Plasmodium falciparum PF3D7_0825900, Uncharacterized protein

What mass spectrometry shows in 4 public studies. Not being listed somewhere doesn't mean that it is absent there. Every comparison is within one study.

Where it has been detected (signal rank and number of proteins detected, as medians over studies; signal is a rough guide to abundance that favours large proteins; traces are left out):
- stage V gametocytes  #480 of 2300 (1 study)
- cultured cells  #1800 of 4100 (1 study)
- gametocytes  #2200 of 4300 (1 study)

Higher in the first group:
- DPL deletion vs wild type, day 6 [Plasmodium falciparum IGP2 gametocytes in cultured human red blood cells]: 2.3× (n=4)
- DPL deletion vs wild type, day 9 [Plasmodium falciparum IGP2 gametocytes in cultured human red blood cells]: 2.2× (n=4)
- DPL deletion vs wild type, day 12 [Plasmodium falciparum IGP2 gametocytes in cultured human red blood cells]: 1.5× (n=4)

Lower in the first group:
- GID1 knockout vs wild type [Plasmodium falciparum parasites in cultured human red blood cells, whole cell lysate]: 1.6× (n=5)
- GID2 knockout vs wild type [Plasmodium falciparum parasites in cultured human red blood cells, whole cell lysate]: 2.8× (n=5)
- GD1 knockout vs wild type, day 3 [Plasmodium falciparum gametocytes in cultured human red blood cells]: 3.5× (n=5)
- GD1 knockout vs wild type, day 5 [Plasmodium falciparum gametocytes in cultured human red blood cells]: 4.7× (n=5)

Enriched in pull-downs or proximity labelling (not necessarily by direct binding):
- Md1-TurboID with biotin vs untagged wild type [streptavidin pull-downs from Plasmodium falciparum NF54 gametocytes]: 2× (n=3)
- SPM3-BirA*-GFP pull-down vs parental control pull-down [streptavidin pull-downs from Plasmodium falciparum 3D7-iGP stage III gametocytes grown in human erythrocytes]: 3× (n=3)